**Bacillus subtilis dps (General stress protein 20U) [P80879]**

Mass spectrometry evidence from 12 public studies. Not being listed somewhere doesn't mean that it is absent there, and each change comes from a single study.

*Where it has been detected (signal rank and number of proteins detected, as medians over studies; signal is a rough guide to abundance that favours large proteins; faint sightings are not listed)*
spores and germinating cells	no. 39 of 1500 (1 study)
pellicle biofilm	no. 160 of 2500 (1 study)
spores	no. 320 of 1500 (2 studies, 100 to 540)
cultured cells	no. 390 of 1600 (7 studies, 140 to 670)

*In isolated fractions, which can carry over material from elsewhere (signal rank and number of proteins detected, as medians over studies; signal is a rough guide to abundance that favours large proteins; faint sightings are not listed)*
cultured cells, cytosol	no. 100 of 1100 (1 study)
cultured cells, soluble fraction	no. 200 of 1700 (1 study)

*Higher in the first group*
Bacillus subtilis strain 168 (KM0) cells grown in mineral salt medium; 75 g/L surfactin (10 min) vs untreated: 1.6-fold (n=3)
Bacillus subtilis PY79 wild-type cells; 3% ethanol (60 min) vs untreated: 12-fold (n=3)
Bacillus subtilis PY79 cells with clean deletion of rsbRA-rsbS and all other stressosome components; 3% ethanol (60 min) vs untreated, in stressosome deletion strain: 2.8-fold (n=3)
Bacillus subtilis PY79 cells with stop codons in rsbRA and rsbS and deletion of other stressosome components; 3% ethanol (60 min) vs untreated, in rsbRA/rsbS stop-codon strain: 30-fold (n=3)
Bacillus subtilis cultures grown in LB medium at 37 °C; 15 min at 54 °C vs before heat shock, wild type: 6.9-fold (n=3)
Bacillus subtilis cultures grown in LB medium at 37 °C; 30 min at 54 °C vs before heat shock, wild type: 11-fold (n=3)
Bacillus subtilis cultures grown in LB medium at 37 °C; 60 min at 54 °C vs before heat shock, wild type: 8.5-fold (n=3)
Bacillus subtilis 168 cells grown in LB; transition phase vs late exponential phase, wild type: 4.4-fold (n=4)
Bacillus subtilis 168 cells grown in LB; transition phase vs late exponential phase, ymcA deletion: 1.6-fold (n=4)
Bacillus subtilis 168 cells grown in LB; transition phase vs late exponential phase, (p)ppGpp0 mutant: 2.1-fold (n=4)
Bacillus subtilis 168 cells grown in LB; transition phase vs late exponential phase, (p)ppGpp0 ymcA double mutant: 4.3-fold (n=4)

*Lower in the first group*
Bacillus subtilis PY79 cells with clean deletion of rsbRA-rsbS and all other stressosome components vs Bacillus subtilis PY79 wild-type cells; stressosome component deletion vs wild type, untreated: 2-fold (n=3)
Bacillus subtilis PY79 cells with stop codons in rsbRA and rsbS and deletion of other stressosome components vs Bacillus subtilis PY79 wild-type cells; rsbRA and rsbS stop codons with other stressosome component deletions vs wild type, untreated: 1.7-fold (n=3)
Bacillus subtilis 168 cells grown in LB; ymcA deletion vs (p)ppGpp0 parent, late exponential phase: 3-fold (n=4)
pellicle biofilm of Bacillus subtilis NCIB 3610; 20 h vs 8 h of biofilm growth: 5.4-fold (n=3)
pellicle biofilm of Bacillus subtilis NCIB 3610; 32 h vs 8 h of biofilm growth: 3.5-fold (n=3)